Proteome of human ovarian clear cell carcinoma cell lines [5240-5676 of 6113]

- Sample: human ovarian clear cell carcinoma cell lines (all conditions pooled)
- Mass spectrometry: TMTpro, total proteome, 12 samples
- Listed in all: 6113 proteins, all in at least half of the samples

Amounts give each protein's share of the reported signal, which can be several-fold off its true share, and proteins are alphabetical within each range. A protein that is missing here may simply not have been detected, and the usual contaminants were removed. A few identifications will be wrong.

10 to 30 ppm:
symbol	accession	description
ABCD1	P33897	ATP-binding cassette sub-family D member 1
ABCD4	O14678	Lysosomal cobalamin transporter ABCD4
ABHD17B	Q5VST6	Alpha/beta hydrolase domain-containing protein 17B
ABHD6	Q9BV23	Monoacylglycerol lipase ABHD6
ABRACL	Q9P1F3	Costars family protein ABRACL
ACTN2	P35609	Alpha-actinin-2
ADPGK	Q9BRR6	ADP-dependent glucokinase
AFG1L	Q8WV93	AFG1-like ATPase
AKR1B15	C9JRZ8	Aldo-keto reductase family 1 member B15
AKR1C1	Q04828	Aldo-keto reductase family 1 member C1
ALG13	Q9NP73	UDP-N-acetylglucosamine transferase subunit ALG13
ALKBH8	Q96BT7	tRNA (carboxymethyluridine(34)-5-O)-methyltransferase ALKBH8
AMACR	Q9UHK6	Alpha-methylacyl-CoA racemase
AMMECR1	Q9Y4X0	Nuclear protein AMMECR1
ANKHD1	Q8IWZ3	Ankyrin repeat and KH domain-containing protein 1
ANKIB1	Q9P2G1	Ankyrin repeat and IBR domain-containing protein 1
ANKS3	Q6ZW76	Ankyrin repeat and SAM domain-containing protein 3
APBA3	O96018	Amyloid-beta A4 precursor protein-binding family A member 3
ARAF	P10398	Serine/threonine-protein kinase A-Raf
ARHGAP39	Q9C0H5	Rho GTPase-activating protein 39
ARID3A	Q99856	AT-rich interactive domain-containing protein 3A
ARID4A	P29374	AT-rich interactive domain-containing protein 4A
ARL15	Q9NXU5	ADP-ribosylation factor-like protein 15
ASAP1	Q9ULH1	Arf-GAP with SH3 domain, ANK repeat and PH domain-containing protein 1
ASB6	Q9NWX5	Ankyrin repeat and SOCS box protein 6
ASPM	Q8IZT6	Abnormal spindle-like microcephaly-associated protein
ATF7	P17544	Cyclic AMP-dependent transcription factor ATF-7
ATG4B	Q9Y4P1	Cysteine protease ATG4B
ATN1	P54259	Atrophin-1
ATP2B2	Q01814	Plasma membrane calcium-transporting ATPase 2
AXL	P30530	Tyrosine-protein kinase receptor UFO
B4GAT1	O43505	Beta-1,4-glucuronyltransferase 1
BAD	Q92934	Bcl2-associated agonist of cell death
BICD1	Q96G01	Protein bicaudal D homolog 1
BLOC1S2	Q6QNY1	Biogenesis of lysosome-related organelles complex 1 subunit 2
BLOC1S3	Q6QNY0	Biogenesis of lysosome-related organelles complex 1 subunit 3
BLOC1S4	Q9NUP1	Biogenesis of lysosome-related organelles complex 1 subunit 4
BLTP3B	A0JNW5	Bridge-like lipid transfer protein family member 3B
BRD7	Q9NPI1	Bromodomain-containing protein 7
BRMS1L	Q5PSV4	Breast cancer metastasis-suppressor 1-like protein
C11orf68	Q9H3H3	UPF0696 protein C11orf68
C2orf49	Q9BVC5	Ashwin
C5orf24	Q7Z6I8	UPF0461 protein C5orf24
C9orf40	Q8IXQ3	Uncharacterized protein C9orf40
CABLES1	Q8TDN4	CDK5 and ABL1 enzyme substrate 1
CAMSAP3	Q9P1Y5	Calmodulin-regulated spectrin-associated protein 3
CBR3	O75828	Carbonyl reductase [NADPH] 3
CBR4	Q8N4T8	3-oxoacyl-[acyl-carrier-protein] reductase
CCDC92	Q53HC0	Coiled-coil domain-containing protein 92
CCM2	Q9BSQ5	Cerebral cavernous malformations 2 protein
CCN1	O00622	CCN family member 1
CCNL2	Q96S94	Cyclin-L2
CD40	P25942	Tumor necrosis factor receptor superfamily member 5
CD99	P14209	CD99 antigen
CDC42EP5	Q6NZY7	Cdc42 effector protein 5
CDCA7	Q9BWT1	Cell division cycle-associated protein 7
CDIPT	O14735	CDP-diacylglycerol--inositol 3-phosphatidyltransferase
CDK2AP1	O14519	Cyclin-dependent kinase 2-associated protein 1
CDKN2C	P42773	Cyclin-dependent kinase 4 inhibitor C
CEBPD	P49716	CCAAT/enhancer-binding protein delta
CENPE	Q02224	Centromere-associated protein E
CENPK	Q9BS16	Centromere protein K
CEP135	Q66GS9	Centrosomal protein of 135 kDa
CEP170B	Q9Y4F5	Centrosomal protein of 170 kDa protein B
CEPT1	Q9Y6K0	Choline/ethanolaminephosphotransferase 1
CERS1	P27544	Ceramide synthase 1
CHD6	Q8TD26	Chromodomain-helicase-DNA-binding protein 6
CHST14	Q8NCH0	Carbohydrate sulfotransferase 14
CHURC1	Q8WUH1	Protein Churchill
CIAO2A	Q9H5X1	Cytosolic iron-sulfur assembly component 2A
CIAO2B	Q9Y3D0	Cytosolic iron-sulfur assembly component 2B
CLIP2	Q9UDT6	CAP-Gly domain-containing linker protein 2
CLK1	P49759	Dual specificity protein kinase CLK1
CLK2	P49760	Dual specificity protein kinase CLK2
CNNM4	Q6P4Q7	Metal transporter CNNM4
CNOT7	Q9UIV1	CCR4-NOT transcription complex subunit 7
COA3	Q9Y2R0	Cytochrome c oxidase assembly factor 3 homolog, mitochondrial
COASY	Q13057	Bifunctional coenzyme A synthase
COMMD10	Q9Y6G5	COMM domain-containing protein 10
COX16	Q9P0S2	Cytochrome c oxidase assembly protein COX16 homolog, mitochondrial
COX17	Q14061	Cytochrome c oxidase copper chaperone
COX18	Q8N8Q8	Cytochrome c oxidase assembly protein COX18, mitochondrial
COX7B	P24311	Cytochrome c oxidase subunit 7B, mitochondrial
CRAMP1	Q96RY5	Protein cramped-like
CRELD1	Q96HD1	Protein disulfide isomerase CRELD1
CSNK1E	P49674	Casein kinase I isoform epsilon
CSNK1G3	Q9Y6M4	Casein kinase I isoform gamma-3
CSPP1	Q1MSJ5	Centrosome and spindle pole-associated protein 1
CTDNEP1	O95476	CTD nuclear envelope phosphatase 1
CXCR4	P61073	C-X-C chemokine receptor type 4
DCAF15	Q66K64	DDB1- and CUL4-associated factor 15
DCAF16	Q9NXF7	DDB1- and CUL4-associated factor 16
DCAF5	Q96JK2	DDB1- and CUL4-associated factor 5
DDX59	Q5T1V6	Probable ATP-dependent RNA helicase DDX59
DENND3	A2RUS2	DENN domain-containing protein 3
DESI2	Q9BSY9	Deubiquitinase DESI2
DGKH	Q86XP1	Diacylglycerol kinase eta
DGKZ	Q13574	Diacylglycerol kinase zeta
DHX32	Q7L7V1	Putative pre-mRNA-splicing factor ATP-dependent RNA helicase DHX32
DHX33	Q9H6R0	ATP-dependent RNA helicase DHX33
DHX40	Q8IX18	Probable ATP-dependent RNA helicase DHX40
DIO3	P55073	Thyroxine 5-deiodinase
DKK1	O94907	Dickkopf-related protein 1
DLX5	P56178	Homeobox protein DLX-5
DMAC2	Q9NW81	Distal membrane-arm assembly complex protein 2
DMXL2	Q8TDJ6	DmX-like protein 2
DNAL4	O96015	Dynein axonemal light chain 4
DOCK5	Q9H7D0	Dedicator of cytokinesis protein 5
DOHH	Q9BU89	Deoxyhypusine hydroxylase
DPH2	Q9BQC3	2-(3-amino-3-carboxypropyl)histidine synthase subunit 2
DSCC1	Q9BVC3	Sister chromatid cohesion protein DCC1
DTX2	Q86UW9	Probable E3 ubiquitin-protein ligase DTX2
DTX3L	Q8TDB6	E3 ubiquitin-protein ligase DTX3L
DUS2	Q9NX74	tRNA-dihydrouridine(20) synthase [NAD(P)+]-like
DUSP11	O75319	RNA/RNP complex-1-interacting phosphatase
DYM	Q7RTS9	Dymeclin
DYNLRB1	Q9NP97	Dynein light chain roadblock-type 1
EEF1A2	Q05639	Elongation factor 1-alpha 2
EEF1AKMT1	Q8WVE0	EEF1A lysine methyltransferase 1
EHD2	Q9NZN4	EH domain-containing protein 2
EIF5A2	Q9GZV4	Eukaryotic translation initiation factor 5A-2
ELP5	Q8TE02	Elongator complex protein 5
EMC4	Q5J8M3	ER membrane protein complex subunit 4
EMC6	Q9BV81	ER membrane protein complex subunit 6
ENDOD1	O94919	Endonuclease domain-containing 1 protein
ENO3	P13929	Beta-enolase
EPC1	Q9H2F5	Enhancer of polycomb homolog 1
ERC2	O15083	ERC protein 2
ERCC1	P07992	DNA excision repair protein ERCC-1
ERCC4	Q92889	DNA repair endonuclease XPF
ERF	P50548	ETS domain-containing transcription factor ERF
ETNK1	Q9HBU6	Ethanolamine kinase 1
EYA3	Q99504	Protein phosphatase EYA3
F8A1	P23610	40-kDa huntingtin-associated protein
FADD	Q13158	FAS-associated death domain protein
FAM117B	Q6P1L5	Protein FAM117B
FAM3A	P98173	Protein FAM3A
FBLIM1	Q8WUP2	Filamin-binding LIM protein 1
FBXO3	Q9UK99	F-box only protein 3
FBXO30	Q8TB52	F-box only protein 30
FBXO38	Q6PIJ6	F-box only protein 38
FDX2	Q6P4F2	Ferredoxin-2, mitochondrial
FERRY3	Q9NQ89	Ferry endosomal RAB5 effector complex subunit 3
FGR	P09769	Tyrosine-protein kinase Fgr
FIG4	Q92562	Polyphosphoinositide phosphatase
FLVCR1	Q9Y5Y0	Choline/ethanolamine transporter FLVCR1
FPGS	Q05932	Folylpolyglutamate synthase, mitochondrial
FPGT	O14772	Fucose-1-phosphate guanylyltransferase
FUCA1	P04066	Tissue alpha-L-fucosidase
FZD6	O60353	Frizzled-6
G6PC3	Q9BUM1	Glucose-6-phosphatase 3
GABARAP	O95166	Gamma-aminobutyric acid receptor-associated protein
GALNT14	Q96FL9	Polypeptide N-acetylgalactosaminyltransferase 14
GDPGP1	Q6ZNW5	GDP-D-glucose phosphorylase 1
GEMIN8	Q9NWZ8	Gem-associated protein 8
GGACT	Q9BVM4	Gamma-glutamylaminecyclotransferase
GLT8D1	Q68CQ7	Glycosyltransferase 8 domain-containing protein 1
GNA12	Q03113	Guanine nucleotide-binding protein subunit alpha-12
GON7	Q9BXV9	EKC/KEOPS complex subunit GON7
GORAB	Q5T7V8	RAB6-interacting golgin
GORASP1	Q9BQQ3	Golgi reassembly-stacking protein 1
GPAT4	Q86UL3	Glycerol-3-phosphate acyltransferase 4
GRAMD2B	Q96HH9	GRAM domain-containing protein 2B
GRB14	Q14449	Growth factor receptor-bound protein 14
GSTT2B	P0CG30	Glutathione S-transferase theta-2B
GTF3A	Q92664	Transcription factor IIIA
GTPBP3	Q969Y2	5-taurinomethyluridine-[tRNA] synthase subunit GTPB3, mitochondrial
GTSE1	Q9NYZ3	G2 and S phase-expressed protein 1
H1-1	Q02539	Histone H1.1
HDAC3	O15379	Histone deacetylase 3
HGH1	Q9BTY7	Protein HGH1 homolog
HMGN4	O00479	High mobility group nucleosome-binding domain-containing protein 4
HOMER3	Q9NSC5	Homer protein homolog 3
HOXA5	P20719	Homeobox protein Hox-A5
IBA57	Q5T440	Iron-sulfur cluster assembly factor IBA57, mitochondrial
ID1	P41134	DNA-binding protein inhibitor ID-1
IFT172	Q9UG01	Intraflagellar transport protein 172 homolog
IFT20	Q8IY31	Intraflagellar transport protein 20 homolog
IFT52	Q9Y366	Intraflagellar transport protein 52 homolog
INPP5B	P32019	Type II inositol 1,4,5-trisphosphate 5-phosphatase
INTS8	Q75QN2	Integrator complex subunit 8
IPO13	O94829	Importin-13
ITPKC	Q96DU7	Inositol-trisphosphate 3-kinase C
JUNB	P17275	Transcription factor JunB
KATNAL1	Q9BW62	Katanin p60 ATPase-containing subunit A-like 1
KBTBD6	Q86V97	Kelch repeat and BTB domain-containing protein 6
KDM4A	O75164	Lysine-specific demethylase 4A
KDM4B	O94953	Lysine-specific demethylase 4B
KIF18A	Q8NI77	Kinesin-like protein KIF18A
KIF26B	Q2KJY2	Kinesin-like protein KIF26B
KLHL18	O94889	Kelch-like protein 18
KLHL36	Q8N4N3	Kelch-like protein 36
LARP1B	Q659C4	La-related protein 1B
LCORL	Q8N3X6	Ligand-dependent nuclear receptor corepressor-like protein
LDLRAP1	Q5SW96	Low density lipoprotein receptor adapter protein 1
LLGL1	Q15334	Lethal(2) giant larvae protein homolog 1
LMBRD1	Q9NUN5	Lysosomal cobalamin transport escort protein LMBD1
LPIN1	Q14693	Phosphatidate phosphatase LPIN1
LSM1	O15116	U6 snRNA-associated Sm-like protein LSm1
LSR	Q86X29	Lipolysis-stimulated lipoprotein receptor
MAGED1	Q9Y5V3	Melanoma-associated antigen D1
MAGI1	Q96QZ7	Membrane-associated guanylate kinase, WW and PDZ domain-containing protein 1
MAP3K2	Q9Y2U5	Mitogen-activated protein kinase kinase kinase 2
MAU2	Q9Y6X3	MAU2 chromatid cohesion factor homolog
MAX	P61244	Protein max
MB21D2	Q8IYB1	Nucleotidyltransferase MB21D2
MEA1	Q16626	Male-enhanced antigen 1
MEAF6	Q9HAF1	Chromatin modification-related protein MEAF6
MED25	Q71SY5	Mediator of RNA polymerase II transcription subunit 25
MED31	Q9Y3C7	Mediator of RNA polymerase II transcription subunit 31
MED6	O75586	Mediator of RNA polymerase II transcription subunit 6
MEX3D	Q86XN8	RNA-binding protein MEX3D
MFF	Q9GZY8	Mitochondrial fission factor
MFHAS1	Q9Y4C4	Malignant fibrous histiocytoma-amplified sequence 1
MISP	Q8IVT2	Mitotic interactor and substrate of PLK1
MITD1	Q8WV92	MIT domain-containing protein 1
MRPL21	Q7Z2W9	Large ribosomal subunit protein bL21m
MRPL52	Q86TS9	Large ribosomal subunit protein mL52
MRPS30	Q9NP92	Large ribosomal subunit protein mL65
MSL3	Q8N5Y2	MSL complex subunit 3
NDFIP1	Q9BT67	NEDD4 family-interacting protein 1
NDUFAF5	Q5TEU4	Arginine-hydroxylase NDUFAF5, mitochondrial
NEGR1	Q7Z3B1	Neuronal growth regulator 1
NEK4	P51957	Serine/threonine-protein kinase Nek4
NEURL4	Q96JN8	Neuralized-like protein 4
NME7	Q9Y5B8	Nucleoside diphosphate kinase homolog 7
NRAS	P01111	GTPase NRas
NRBF2	Q96F24	Nuclear receptor-binding factor 2
NRM	Q8IXM6	Nurim
NSUN6	Q8TEA1	tRNA (cytosine(72)-C(5))-methyltransferase NSUN6
NUDT16	Q96DE0	U8 snoRNA-decapping enzyme
NUDT2	P50583	Bis(5'-nucleosyl)-tetraphosphatase [asymmetrical]
NUDT4	Q9NZJ9	Diphosphoinositol polyphosphate phosphohydrolase 2
ORC4	O43929	Origin recognition complex subunit 4
ORMDL2	Q53FV1	ORM1-like protein 2
OSCP1	Q8WVF1	Protein OSCP1
PAAT	Q9H8K7	ATPase PAAT
PAK1	Q13153	Serine/threonine-protein kinase PAK 1
PAN3	Q58A45	PAN2-PAN3 deadenylation complex subunit PAN3
PATZ1	Q9HBE1	POZ-, AT hook-, and zinc finger-containing protein 1
PCBP3	P57721	Poly(rC)-binding protein 3
PCIF1	Q9H4Z3	mRNA (2'-O-methyladenosine-N(6)-)-methyltransferase
PCMTD1	Q96MG8	Protein-L-isoaspartate O-methyltransferase domain-containing protein 1
PCNT	O95613	Pericentrin
PDCD2	Q16342	Programmed cell death protein 2
PDK1	Q15118	[Pyruvate dehydrogenase (acetyl-transferring)] kinase isozyme 1, mitochondrial
PDK2	Q15119	[Pyruvate dehydrogenase (acetyl-transferring)] kinase isozyme 2, mitochondrial
PEAK1	Q9H792	Inactive tyrosine-protein kinase PEAK1
PEF1	Q9UBV8	Peflin
PHACTR4	Q8IZ21	Phosphatase and actin regulator 4
PHC1	P78364	Polyhomeotic-like protein 1
PHF1	O43189	PHD finger protein 1
PHKG2	P15735	Phosphorylase b kinase gamma catalytic chain, liver/testis isoform
PHLDB3	Q6NSJ2	Pleckstrin homology-like domain family B member 3
PIGG	Q5H8A4	GPI ethanolamine phosphate transferase 2, catalytic subunit
PIGU	Q9H490	GPI-anchor transamidase component PIGU
PKDCC	Q504Y2	Extracellular tyrosine-protein kinase PKDCC
PKN3	Q6P5Z2	Serine/threonine-protein kinase N3
PLEKHF1	Q96S99	Pleckstrin homology domain-containing family F member 1
PLEKHF2	Q9H8W4	Pleckstrin homology domain-containing family F member 2
PLEKHM2	Q8IWE5	Pleckstrin homology domain-containing family M member 2
PLEKHO2	Q8TD55	Pleckstrin homology domain-containing family O member 2
PLSCR1	O15162	Phospholipid scramblase 1
PLSCR3	Q9NRY6	Phospholipid scramblase 3
PMF1	Q6P1K2	Polyamine-modulated factor 1
PPP1R3D	O95685	Protein phosphatase 1 regulatory subunit 3D
PPP2R3A	Q06190	Serine/threonine-protein phosphatase 2A regulatory subunit B'' subunit alpha
PPP3CC	P48454	Serine/threonine-protein phosphatase 2B catalytic subunit gamma isoform
PRAF2	O60831	PRA1 family protein 2
PRICKLE3	O43900	Prickle planar cell polarity protein 3
PRMT6	Q96LA8	Protein arginine N-methyltransferase 6
PSMB8	P28062	Proteasome subunit beta type-8
PTGR2	Q8N8N7	Prostaglandin reductase 2
PTGR3	Q8N4Q0	Prostaglandin reductase 3
PTPMT1	Q8WUK0	Phosphatidylglycerophosphatase and protein-tyrosine phosphatase 1
PTPRG	P23470	Receptor-type tyrosine-protein phosphatase gamma
PTPRS	Q13332	Receptor-type tyrosine-protein phosphatase S
PYGO2	Q9BRQ0	Pygopus homolog 2
Q6ZSR9	Q6ZSR9	Uncharacterized protein FLJ45252
QSER1	Q2KHR3	Glutamine and serine-rich protein 1
R3HCC1	Q9Y3T6	R3H and coiled-coil domain-containing protein 1
R3HDM1	Q15032	R3H domain-containing protein 1
RAB24	Q969Q5	Ras-related protein Rab-24
RAB28	P51157	Ras-related protein Rab-28
RAB2B	Q8WUD1	Ras-related protein Rab-2B
RAB43	Q86YS6	Ras-related protein Rab-43
RABIF	P47224	Guanine nucleotide exchange factor MSS4
RABL6	Q3YEC7	Rab-like protein 6
RAD18	Q9NS91	E3 ubiquitin-protein ligase RAD18
RAD51C	O43502	DNA repair protein RAD51 homolog 3
RAD54L2	Q9Y4B4	Helicase ARIP4
RANBP17	Q9H2T7	Ran-binding protein 17
RB1CC1	Q8TDY2	RB1-inducible coiled-coil protein 1
RBM3	P98179	RNA-binding protein 3
RBM4	Q9BWF3	RNA-binding protein 4
RBM42	Q9BTD8	RNA-binding protein 42
RCCD1	A6NED2	RCC1 domain-containing protein 1
RCHY1	Q96PM5	RING finger and CHY zinc finger domain-containing protein 1
RCOR3	Q9P2K3	REST corepressor 3
RELL1	Q8IUW5	RELT-like protein 1
REST	Q13127	RE1-silencing transcription factor
RETREG2	Q8NC44	Reticulophagy regulator 2
RETREG3	Q86VR2	Reticulophagy regulator 3
RFX1	P22670	MHC class II regulatory factor RFX1
RFX7	Q2KHR2	DNA-binding protein RFX7
RHBDD3	Q9Y3P4	Rhomboid domain-containing protein 3
RIC1	Q4ADV7	Guanine nucleotide exchange factor subunit RIC1
RIMKLB	Q9ULI2	Beta-citrylglutamate synthase B
RLF	Q13129	Zinc finger protein Rlf
RNF10	Q8N5U6	E3 ubiquitin-protein ligase RNF10
RNF113A	O15541	E3 ubiquitin-protein ligase RNF113A
RNF34	Q969K3	E3 ubiquitin-protein ligase RNF34
RPL36AL	Q969Q0	Ribosomal protein eL42-like
RPL3L	Q92901	Ribosomal protein uL3-like
RPS6KA5	O75582	Ribosomal protein S6 kinase alpha-5
RPUSD3	Q6P087	Mitochondrial mRNA pseudouridine synthase RPUSD3
RRAGC	Q9HB90	Ras-related GTP-binding protein C
RSBN1L	Q6PCB5	Lysine-specific demethylase RSBN1L
RXRB	P28702	Retinoic acid receptor RXR-beta
SAC3D1	A6NKF1	SAC3 domain-containing protein 1
SAMD9	Q5K651	Sterile alpha motif domain-containing protein 9
SAP30	O75446	Histone deacetylase complex subunit SAP30
SCD5	Q86SK9	Stearoyl-CoA desaturase 5
SEC14L1	Q92503	SEC14-like protein 1
SELENOO	Q9BVL4	Protein adenylyltransferase SelO, mitochondrial
SEMA4C	Q9C0C4	Semaphorin-4C
SENP1	Q9P0U3	Sentrin-specific protease 1
SENP6	Q9GZR1	Sentrin-specific protease 6
SEZ6L2	Q6UXD5	Seizure 6-like protein 2
SIKE1	Q9BRV8	Suppressor of IKBKE 1
SINHCAF	Q9NP50	SIN3-HDAC complex-associated factor
SIPA1L1	O43166	Signal-induced proliferation-associated 1-like protein 1
SIX4	Q9UIU6	Homeobox protein SIX4
SKP2	Q13309	S-phase kinase-associated protein 2
SLC11A2	P49281	Natural resistance-associated macrophage protein 2
SLC16A4	O15374	Monocarboxylate transporter 5
SLC1A1	P43005	Excitatory amino acid transporter 3
SLC1A3	P43003	Excitatory amino acid transporter 1
SLC30A9	Q6PML9	Proton-coupled zinc antiporter SLC30A9, mitochondrial
SLC41A1	Q8IVJ1	Solute carrier family 41 member 1
SLC44A2	Q8IWA5	Choline transporter-like protein 2
SLC7A6OS	Q96CW6	Probable RNA polymerase II nuclear localization protein SLC7A6OS
SMARCAL1	Q9NZC9	SWI/SNF-related matrix-associated actin-dependent regulator of chromatin subfamily A-like protein 1
SMG9	Q9H0W8	Nonsense-mediated mRNA decay factor SMG9
SMIM20	Q8N5G0	Small integral membrane protein 20
SMPDL3B	Q92485	Acid sphingomyelinase-like phosphodiesterase 3b
SNAPC4	Q5SXM2	snRNA-activating protein complex subunit 4
SNCA	P37840	Alpha-synuclein
SNX14	Q9Y5W7	Sorting nexin-14
SNX8	Q9Y5X2	Sorting nexin-8
SOS1	Q07889	Son of sevenless homolog 1
SP3	Q02447	Transcription factor Sp3
SPINDOC	Q9BUA3	Spindlin interactor and repressor of chromatin-binding protein
SPPL2A	Q8TCT8	Signal peptide peptidase-like 2A
SPRY2	O43597	Protein sprouty homolog 2
SPRYD7	Q5W111	SPRY domain-containing protein 7
SSNA1	O43805	Microtubule nucleation factor SSNA1
STAP2	Q9UGK3	Signal-transducing adaptor protein 2
STARD3NL	O95772	STARD3 N-terminal-like protein
STARD4	Q96DR4	StAR-related lipid transfer protein 4
STK11IP	Q8N1F8	Serine/threonine-protein kinase 11-interacting protein
STX10	O60499	Syntaxin-10
STX2	P32856	Syntaxin-2
SUCO	Q9UBS9	SUN domain-containing ossification factor
SUMO4	Q6EEV6	Small ubiquitin-related modifier 4
TAF5	Q15542	Transcription initiation factor TFIID subunit 5
TAMM41	Q96BW9	Phosphatidate cytidylyltransferase, mitochondrial
TBC1D24	Q9ULP9	TBC1 domain family member 24
TBPL1	P62380	TATA box-binding protein-like 1
TCTN3	Q6NUS6	Tectonic-3
TET2	Q6N021	Methylcytosine dioxygenase TET2
TFDP1	Q14186	Transcription factor Dp-1
THG1L	Q9NWX6	Probable tRNA(His) guanylyltransferase
TIMM10B	Q9Y5J6	Mitochondrial import inner membrane translocase subunit Tim10 B
TK2	O00142	Thymidine kinase 2, mitochondrial
TLK1	Q9UKI8	Serine/threonine-protein kinase tousled-like 1
TMEM120A	Q9BXJ8	Transmembrane protein 120A
TMEM14C	Q9P0S9	Transmembrane protein 14C
TMEM161A	Q9NX61	Transmembrane protein 161A
TMEM185B	Q9H7F4	Transmembrane protein 185B
TMEM65	Q6PI78	Transmembrane protein 65
TMEM70	Q9BUB7	Transmembrane protein 70, mitochondrial
TMUB1	Q9BVT8	Transmembrane and ubiquitin-like domain-containing protein 1
TNFAIP8L1	Q8WVP5	Tumor necrosis factor alpha-induced protein 8-like protein 1
TOR1A	O14656	Torsin-1A
TOR1B	O14657	Torsin-1B
TPRN	Q4KMQ1	Taperin
TPST1	O60507	Protein-tyrosine sulfotransferase 1
TRAF4	Q9BUZ4	TNF receptor-associated factor 4
TRAF6	Q9Y4K3	TNF receptor-associated factor 6
TRAM2	Q15035	Translocating chain-associated membrane protein 2
TRAPPC1	Q9Y5R8	Trafficking protein particle complex subunit 1
TRIM4	Q9C037	E3 ubiquitin-protein ligase TRIM4
TRIM5	Q9C035	Tripartite motif-containing protein 5
TSC1	Q92574	Hamartin
TSEN54	Q7Z6J9	tRNA-splicing endonuclease subunit Sen54
TTI2	Q6NXR4	TELO2-interacting protein 2
TTPAL	Q9BTX7	Alpha-tocopherol transfer protein-like
TYSND1	Q2T9J0	Peroxisomal leader peptide-processing protease
UBAC2	Q8NBM4	Ubiquitin-associated domain-containing protein 2
UBE2E2	Q96LR5	Ubiquitin-conjugating enzyme E2 E2
UBE2J1	Q9Y385	Ubiquitin-conjugating enzyme E2 J1
UBTD1	Q9HAC8	Ubiquitin domain-containing protein 1
UGT1A9	O60656	UDP-glucuronosyltransferase 1A9
UQCC2	Q9BRT2	Ubiquinol-cytochrome c reductase complex assembly factor 2
USF2	Q15853	Upstream stimulatory factor 2
USP13	Q92995	Ubiquitin carboxyl-terminal hydrolase 13
USP46	P62068	Ubiquitin carboxyl-terminal hydrolase 46
VEZT	Q9HBM0	Vezatin
VHL	P40337	von Hippel-Lindau disease tumor suppressor
VPS37C	A5D8V6	Vacuolar protein sorting-associated protein 37C
VPS39	Q96JC1	Vam6/Vps39-like protein
VPS72	Q15906	Vacuolar protein sorting-associated protein 72 homolog
VPS8	Q8N3P4	Vacuolar protein sorting-associated protein 8 homolog
WDR59	Q6PJI9	GATOR2 complex protein WDR59
WDR73	Q6P4I2	Integrator complex assembly factor WDR73
WRAP73	Q9P2S5	WD repeat-containing protein WRAP73
XPNPEP3	Q9NQH7	Xaa-Pro aminopeptidase 3
YBX2	Q9Y2T7	Y-box-binding protein 2
ZBTB14	O43829	Zinc finger and BTB domain-containing protein 14
ZDHHC6	Q9H6R6	Palmitoyltransferase ZDHHC6
ZFP37	Q9Y6Q3	Zinc finger protein 37 homolog
ZFP64	Q9NTW7	Zinc finger protein 64
ZFYVE1	Q9HBF4	Zinc finger FYVE domain-containing protein 1
ZFYVE27	Q5T4F4	Protrudin
ZMYM1	Q5SVZ6	Zinc finger MYM-type protein 1
ZNF23	P17027	Zinc finger protein 23
ZNF280D	Q6N043	Zinc finger protein 280D
ZNF292	O60281	Zinc finger protein 292
ZNF316	A6NFI3	Zinc finger protein 316
ZNF460	Q14592	Zinc finger protein 460
ZNF555	Q8NEP9	Zinc finger protein 555
ZNF697	Q5TEC3	Zinc finger protein 697
ZNF706	Q9Y5V0	Zinc finger protein 706
ZNHIT2	Q9UHR6	Zinc finger HIT domain-containing protein 2
ZNHIT3	Q15649	Zinc finger HIT domain-containing protein 3
ZNRF2	Q8NHG8	E3 ubiquitin-protein ligase ZNRF2